**EOG090X0B9X (Dolichol-phosphate mannosyltransferase subunit 1), Daphnia magna**

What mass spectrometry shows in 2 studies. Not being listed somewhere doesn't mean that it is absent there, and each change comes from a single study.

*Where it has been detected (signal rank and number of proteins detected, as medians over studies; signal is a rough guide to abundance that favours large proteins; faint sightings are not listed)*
- gut | #1000 of 5000 (1 study)
- whole body | #1400 of 4400 (1 study)
- whole organism | #1400 of 2300 (1 study)